## Protein content of human H441 lung adenocarcinoma cells with and without TET1 overexpression [1-313 of 2822]

NCI-H441 cells come from a human lung adenocarcinoma and keep epithelial features in culture. TET1 belongs to the TET family of enzymes that convert 5-methylcytosine to 5-hydroxymethylcytosine and so promote DNA demethylation. The study reports that TET1 acts as a tumor suppressor in lung adenocarcinoma, contrary to earlier reports of it acting as a proto-oncogene in lung cancer. Cells engineered to overexpress TET1 were pooled with control cells to profile the whole-cell proteome.

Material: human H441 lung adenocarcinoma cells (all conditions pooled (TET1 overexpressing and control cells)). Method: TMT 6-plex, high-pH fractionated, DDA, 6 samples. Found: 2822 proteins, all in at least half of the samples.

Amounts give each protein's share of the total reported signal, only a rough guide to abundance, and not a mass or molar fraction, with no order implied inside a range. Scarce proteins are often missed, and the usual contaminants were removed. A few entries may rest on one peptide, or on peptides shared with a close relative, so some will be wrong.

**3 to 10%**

| gene name | protein |
| --- | --- |
| KRT8 | Keratin, type II cytoskeletal 8 |

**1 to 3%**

| gene | protein |
| --- | --- |
| ACTG1 | Actin, cytoplasmic 2 |
| GAPDH | Glyceraldehyde-3-phosphate dehydrogenase |
| H2AX | Histone H2AX |
| H2BC12 | Histone H2B type 1-K |
| KRT18 | Keratin, type I cytoskeletal 18 |
| KRT19 | Keratin, type I cytoskeletal 19 |
| KRT7 | Keratin, type II cytoskeletal 7 |
| LMNA | Prelamin-A/C |
| MSN | Moesin |
| NPM1 | Nucleophosmin |
| S100A6 | Protein S100-A6 |

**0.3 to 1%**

| gene name | protein name |
| --- | --- |
| AHNAK | Neuroblast differentiation-associated protein AHNAK |
| AIFM1 | Apoptosis-inducing factor 1, mitochondrial |
| ALDOA | Fructose-bisphosphate aldolase A |
| ANXA2 | Annexin A2 |
| CALR | Calreticulin |
| EEF1A1 | Elongation factor 1-alpha 1 |
| ENO1 | Alpha-enolase |
| EZR | Ezrin |
| H3C1 | Histone H3.1 |
| H3C15 | Histone H3.2 |
| H4C1 | Histone H4 |
| HMGA1 | High mobility group protein HMG-I/HMG-Y |
| HMGN2 | Non-histone chromosomal protein HMG-17 |
| HNRNPA1 | Heterogeneous nuclear ribonucleoprotein A1 |
| HNRNPC | Heterogeneous nuclear ribonucleoproteins C1/C2 |
| HNRNPD | Heterogeneous nuclear ribonucleoprotein D0 |
| HNRNPU | Heterogeneous nuclear ribonucleoprotein U |
| HSP90AB1 | Heat shock protein HSP 90-beta |
| HSPA5 | Endoplasmic reticulum chaperone BiP |
| HSPA8 | Heat shock cognate 71 kDa protein |
| HSPA9 | Stress-70 protein, mitochondrial |
| HSPD1 | 60 kDa heat shock protein, mitochondrial |
| HSPE1 | 10 kDa heat shock protein, mitochondrial |
| LGALS1 | Galectin-1 |
| MYH9 | Myosin-9 |
| NCL | Nucleolin |
| NONO | Non-POU domain-containing octamer-binding protein |
| P4HB | Protein disulfide-isomerase |
| PDIA3 | Protein disulfide-isomerase A3 |
| PGK1 | Phosphoglycerate kinase 1 |
| PKM | Pyruvate kinase PKM |
| PLEC | Plectin |
| PRDX1 | Peroxiredoxin-1 |
| SLC25A5 | ADP/ATP translocase 2 |
| TCOF1 | Treacle protein |
| TUBB | Tubulin beta chain |
| YWHAZ | 14-3-3 protein zeta/delta |

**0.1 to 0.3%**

| gene | name |
| --- | --- |
| AARS1 | Alanine--tRNA ligase, cytoplasmic |
| ACTN4 | Alpha-actinin-4 |
| ANP32A | Acidic leucine-rich nuclear phosphoprotein 32 family member A |
| ANXA1 | Annexin A1 |
| ASPH | Aspartyl/asparaginyl beta-hydroxylase |
| ATP5F1A | ATP synthase F(1) complex subunit alpha, mitochondrial |
| ATP5F1B | ATP synthase F(1) complex subunit beta, mitochondrial |
| ATP5MC1 | ATP synthase F(0) complex subunit C1, mitochondrial |
| BCAP31 | B-cell receptor-associated protein 31 |
| CALM1 | Calmodulin-1 |
| CANX | Calnexin |
| CAP1 | Adenylyl cyclase-associated protein 1 |
| CAV1 | Caveolin-1 |
| CD9 | CD9 antigen |
| CFL1 | Cofilin-1 |
| CHMP1A | Charged multivesicular body protein 1a |
| CKAP4 | Cytoskeleton-associated protein 4 |
| COX4I1 | Cytochrome c oxidase subunit 4 isoform 1, mitochondrial |
| CS | Citrate synthase, mitochondrial |
| CTNND1 | Catenin delta-1 |
| DBN1 | Drebrin |
| DDX39B | Spliceosome RNA helicase DDX39B |
| DDX5 | Probable ATP-dependent RNA helicase DDX5 |
| DLD | Dihydrolipoyl dehydrogenase, mitochondrial |
| DSP | Desmoplakin |
| EEF1G | Elongation factor 1-gamma |
| EEF2 | Elongation factor 2 |
| ELOC | Elongin-C |
| ERH | Enhancer of rudimentary homolog |
| FLNA | Filamin-A |
| FLOT1 | Flotillin-1 |
| GLS | Glutaminase kidney isoform, mitochondrial |
| GLUD1 | Glutamate dehydrogenase 1, mitochondrial |
| GOT2 | Aspartate aminotransferase, mitochondrial |
| H1-4 | Histone H1.4 |
| H1-5 | Histone H1.5 |
| H2AC18 | Histone H2A type 2-A |
| H3-7 | Histone H3-7 |
| HADHB | Trifunctional enzyme subunit beta, mitochondrial |
| HMGB2 | High mobility group protein B2 |
| HMGN1 | Non-histone chromosomal protein HMG-14 |
| HNRNPA2B1 | Heterogeneous nuclear ribonucleoproteins A2/B1 |
| HNRNPAB | Heterogeneous nuclear ribonucleoprotein A/B |
| HNRNPDL | Heterogeneous nuclear ribonucleoprotein D-like |
| HNRNPH1 | Heterogeneous nuclear ribonucleoprotein H |
| HNRNPK | Heterogeneous nuclear ribonucleoprotein K |
| HNRNPL | Heterogeneous nuclear ribonucleoprotein L |
| HNRNPM | Heterogeneous nuclear ribonucleoprotein M |
| HSP90B1 | Endoplasmin |
| HSPA1A | Heat shock 70 kDa protein 1A |
| HSPB1 | Heat shock protein beta-1 |
| ILF3 | Interleukin enhancer-binding factor 3 |
| IMMT | MICOS complex subunit MIC60 |
| KHDRBS1 | KH domain-containing, RNA-binding, signal transduction-associated protein 1 |
| KHSRP | Far upstream element-binding protein 2 |
| LDHA | L-lactate dehydrogenase A chain |
| LDHB | L-lactate dehydrogenase B chain |
| LGALS3 | Galectin-3 |
| LMNB1 | Lamin-B1 |
| MDH2 | Malate dehydrogenase, mitochondrial |
| MYL6 | Myosin light polypeptide 6 |
| NASP | Nuclear autoantigenic sperm protein |
| NME2 | Nucleoside diphosphate kinase B |
| NOLC1 | Nucleolar and coiled-body phosphoprotein 1 |
| NPLOC4 | Nuclear protein localization protein 4 homolog |
| NUMA1 | Nuclear mitotic apparatus protein 1 |
| PA2G4 | Proliferation-associated protein 2G4 |
| PABPC1 | Polyadenylate-binding protein 1 |
| PARK7 | Parkinson disease protein 7 |
| PDIA4 | Protein disulfide-isomerase A4 |
| PFN1 | Profilin-1 |
| PHB1 | Prohibitin 1 |
| PHB2 | Prohibitin-2 |
| PLS3 | Plastin-3 |
| PPIA | Peptidyl-prolyl cis-trans isomerase A |
| PPIB | Peptidyl-prolyl cis-trans isomerase B |
| PRDX3 | Thioredoxin-dependent peroxide reductase, mitochondrial |
| PSAP | Prosaposin |
| PTBP1 | Polypyrimidine tract-binding protein 1 |
| PTMA | Prothymosin alpha |
| RAB1A | Ras-related protein Rab-1A |
| RAB1B | Ras-related protein Rab-1B |
| RALY | RNA-binding protein Raly |
| RANGAP1 | Ran GTPase-activating protein 1 |
| RBMX | RNA-binding motif protein, X chromosome |
| RPL10A | Large ribosomal subunit protein uL1 |
| RPL12 | Large ribosomal subunit protein uL11 |
| RPL13 | Large ribosomal subunit protein eL13 |
| RPL21 | Large ribosomal subunit protein eL21 |
| RPL3 | Large ribosomal subunit protein uL3 |
| RPL4 | Large ribosomal subunit protein uL4 |
| RPL6 | Large ribosomal subunit protein eL6 |
| RPL7 | Large ribosomal subunit protein uL30 |
| RPL8 | Large ribosomal subunit protein uL2 |
| RPLP0 | Large ribosomal subunit protein uL10 |
| RPN1 | Dolichyl-diphosphooligosaccharide--protein glycosyltransferase subunit 1 |
| RPS11 | Small ribosomal subunit protein uS17 |
| RPS21 | Small ribosomal subunit protein eS21 |
| RPS4X | Small ribosomal subunit protein eS4, X isoform |
| RRBP1 | Ribosome-binding protein 1 |
| S100A10 | Protein S100-A10 |
| S100A11 | Protein S100-A11 |
| SERPINH1 | Serpin H1 |
| SFPQ | Splicing factor, proline- and glutamine-rich |
| SLC25A3 | Solute carrier family 25 member 3 |
| SLC3A2 | Amino acid transporter heavy chain SLC3A2 |
| SQOR | Sulfide:quinone oxidoreductase, mitochondrial |
| SRSF1 | Serine/arginine-rich splicing factor 1 |
| SRSF6 | Serine/arginine-rich splicing factor 6 |
| SYNCRIP | Heterogeneous nuclear ribonucleoprotein Q |
| TAF15 | TATA-binding protein-associated factor 2N |
| TKT | Transketolase |
| TMED10 | Transmembrane emp24 domain-containing protein 10 |
| TMSB10 | Thymosin beta-10 |
| TPI1 | Triosephosphate isomerase |
| TPM4 | Tropomyosin alpha-4 chain |
| TUBA4A | Tubulin alpha-4A chain |
| TUFM | Elongation factor Tu, mitochondrial |
| UBXN4 | UBX domain-containing protein 4 |
| VCP | Transitional endoplasmic reticulum ATPase |
| XRCC6 | X-ray repair cross-complementing protein 6 |
| YARS2 | Tyrosine--tRNA ligase, mitochondrial |

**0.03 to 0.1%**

| gene | protein |
| --- | --- |
| ACAT1 | Acetyl-CoA acetyltransferase, mitochondrial |
| AK2 | Adenylate kinase 2, mitochondrial |
| ALDOC | Fructose-bisphosphate aldolase C |
| ANP32B | Acidic leucine-rich nuclear phosphoprotein 32 family member B |
| APRT | Adenine phosphoribosyltransferase |
| ARF4 | ADP-ribosylation factor 4 |
| ATAD3A | ATPase family AAA domain-containing protein 3A |
| ATL3 | Atlastin-3 |
| ATP1A1 | Sodium/potassium-transporting ATPase subunit alpha-1 |
| ATP2A2 | Sarcoplasmic/endoplasmic reticulum calcium ATPase 2 |
| ATP5PO | ATP synthase peripheral stalk subunit OSCP, mitochondrial |
| B2M | Beta-2-microglobulin |
| BANF1 | Barrier-to-autointegration factor |
| BSG | Basigin |
| CALU | Calumenin |
| CAVIN1 | Caveolae-associated protein 1 |
| CHCHD3 | MICOS complex subunit MIC19 |
| CLIC1 | Chloride intracellular channel protein 1 |
| CLTA | Clathrin light chain A |
| CLTB | Clathrin light chain B |
| CLTC | Clathrin heavy chain 1 |
| COX5B | Cytochrome c oxidase subunit 5B, mitochondrial |
| CRABP2 | Cellular retinoic acid-binding protein 2 |
| CTNNA1 | Catenin alpha-1 |
| CTTN | Src substrate cortactin |
| CYB5A | Cytochrome b5 |
| DHX9 | ATP-dependent RNA helicase A |
| DLST | Dihydrolipoyllysine-residue succinyltransferase component of 2-oxoglutarate dehydrogenase complex, mitochondrial |
| ECHS1 | Enoyl-CoA hydratase, mitochondrial |
| EEF1B2 | Elongation factor 1-beta |
| EEF1D | Elongation factor 1-delta |
| EIF2S1 | Eukaryotic translation initiation factor 2 subunit 1 |
| EIF4A1 | Eukaryotic initiation factor 4A-I |
| EIF5A | Eukaryotic translation initiation factor 5A-1 |
| ELAVL1 | ELAV-like protein 1 |
| EPPK1 | Epiplakin |
| ERO1A | ERO1-like protein alpha |
| ETFB | Electron transfer flavoprotein subunit beta |
| FASN | Fatty acid synthase |
| FLOT2 | Flotillin-2 |
| FUBP1 | Far upstream element-binding protein 1 |
| FUBP3 | Far upstream element-binding protein 3 |
| GANAB | Neutral alpha-glucosidase AB |
| GNB2 | Guanine nucleotide-binding protein G(I)/G(S)/G(T) subunit beta-2 |
| GPD2 | Glycerol-3-phosphate dehydrogenase, mitochondrial |
| GRPEL1 | GrpE protein homolog 1, mitochondrial |
| H2AZ1 | Histone H2A.Z |
| H2BC13 | Histone H2B type 1-L |
| HLA-A | HLA class I histocompatibility antigen, A alpha chain |
| HMOX2 | Heme oxygenase 2 |
| HNRNPF | Heterogeneous nuclear ribonucleoprotein F |
| HNRNPH3 | Heterogeneous nuclear ribonucleoprotein H3 |
| HNRNPUL2 | Heterogeneous nuclear ribonucleoprotein U-like protein 2 |
| HSD17B4 | Peroxisomal multifunctional enzyme type 2 |
| HSP90AA1 | Heat shock protein HSP 90-alpha |
| HYOU1 | Hypoxia up-regulated protein 1 |
| IARS2 | Isoleucine--tRNA ligase, mitochondrial |
| ICAM1 | Intercellular adhesion molecule 1 |
| IKBIP | Inhibitor of nuclear factor kappa-B kinase-interacting protein |
| JUP | Junction plakoglobin |
| KPNB1 | Importin subunit beta-1 |
| LAMP1 | Lysosome-associated membrane glycoprotein 1 |
| LGALS3BP | Galectin-3-binding protein |
| LMNB2 | Lamin-B2 |
| LRPPRC | Leucine-rich PPR motif-containing protein, mitochondrial |
| LRRC59 | Leucine-rich repeat-containing protein 59 |
| MACROH2A1 | Core histone macro-H2A.1 |
| MATR3 | Matrin-3 |
| MCM4 | DNA replication licensing factor MCM4 |
| MGST1 | Microsomal glutathione S-transferase 1 |
| MIF | Macrophage migration inhibitory factor |
| MRPL12 | Large ribosomal subunit protein bL12m |
| MT-CO2 | Cytochrome c oxidase subunit 2 |
| MT2A | Metallothionein-2 |
| MVP | Major vault protein |
| MYL12B | Myosin regulatory light chain 12B |
| MYOF | Myoferlin |
| NAMPT | Nicotinamide phosphoribosyltransferase |
| NSDHL | Sterol-4-alpha-carboxylate 3-dehydrogenase, decarboxylating |
| PARP1 | Poly [ADP-ribose] polymerase 1 |
| PCBP1 | Poly(rC)-binding protein 1 |
| PCMT1 | Protein-L-isoaspartate(D-aspartate) O-methyltransferase |
| PDIA6 | Protein disulfide-isomerase A6 |
| PPL | Periplakin |
| RAB10 | Ras-related protein Rab-10 |
| RAB11B | Ras-related protein Rab-11B |
| RAB7A | Ras-related protein Rab-7a |
| RACK1 | Small ribosomal subunit protein RACK1 |
| RAN | GTP-binding nuclear protein Ran |
| RPL11 | Large ribosomal subunit protein uL5 |
| RPL13A | Large ribosomal subunit protein uL13 |
| RPL23 | Large ribosomal subunit protein uL14 |
| RPL23A | Large ribosomal subunit protein uL23 |
| RPL26 | Large ribosomal subunit protein uL24 |
| RPL28 | Large ribosomal subunit protein eL28 |
| RPL29 | Large ribosomal subunit protein eL29 |
| RPL31 | Large ribosomal subunit protein eL31 |
| RPL32 | Large ribosomal subunit protein eL32 |
| RPL7A | Large ribosomal subunit protein eL8 |
| RPLP2 | Large ribosomal subunit protein P2 |
| RPS13 | Small ribosomal subunit protein uS15 |
| RPS16 | Small ribosomal subunit protein uS9 |
| RPS18 | Small ribosomal subunit protein uS13 |
| RPS19 | Small ribosomal subunit protein eS19 |
| RPS2 | Small ribosomal subunit protein uS5 |
| RPS20 | Small ribosomal subunit protein uS10 |
| RPS27A | Ubiquitin-ribosomal protein eS31 fusion protein |
| RPS28 | Small ribosomal subunit protein eS28 |
| RPS3 | Small ribosomal subunit protein uS3 |
| RPS3A | Small ribosomal subunit protein eS1 |
| RPS7 | Small ribosomal subunit protein eS7 |
| RPSA | Small ribosomal subunit protein uS2 |
| RSL1D1 | Ribosomal L1 domain-containing protein 1 |
| RTN4 | Reticulon-4 |
| S100P | Protein S100-P |
| SCARB2 | Lysosome membrane protein 2 |
| SERBP1 | SERPINE1 mRNA-binding protein 1 |
| SET | Protein SET |
| SF3B2 | Splicing factor 3B subunit 2 |
| SFTPA2 | Pulmonary surfactant-associated protein A2 |
| SLC16A3 | Monocarboxylate transporter 4 |
| SLC34A2 | Sodium-dependent phosphate transport protein 2B |
| SNRPA | U1 small nuclear ribonucleoprotein A |
| SNRPD2 | Small nuclear ribonucleoprotein Sm D2 |
| SP100 | Nuclear autoantigen Sp-100 |
| SRSF3 | Serine/arginine-rich splicing factor 3 |
| SSBP1 | Single-stranded DNA-binding protein, mitochondrial |
| SSR1 | Translocon-associated protein subunit alpha |
| STOML2 | Stomatin-like protein 2, mitochondrial |
| SUCLG1 | Succinate--CoA ligase [ADP/GDP-forming] subunit alpha, mitochondrial |
| SUPT16H | FACT complex subunit SPT16 |
| TMEM109 | Voltage-gated monoatomic cation channel TMEM109 |
| TMPO | Lamina-associated polypeptide 2, isoform alpha |
| TMX1 | Thioredoxin-related transmembrane protein 1 |
| TOP1 | DNA topoisomerase 1 |
| TPM3 | Tropomyosin alpha-3 chain |
| UQCRC2 | Cytochrome b-c1 complex subunit 2, mitochondrial |
| VAPA | Vesicle-associated membrane protein-associated protein A |
| VDAC1 | Non-selective voltage-gated ion channel VDAC1 |
| VDAC2 | Non-selective voltage-gated ion channel VDAC2 |
| XRCC5 | X-ray repair cross-complementing protein 5 |
| YWHAQ | 14-3-3 protein theta |

The most abundant proteins include keratins 8, 19, 7 and 18, typical of simple glandular epithelium. Histones, nucleophosmin and HMGA1 sit near the top together with actin, GAPDH and the ezrin–moesin membrane–cytoskeleton linkers.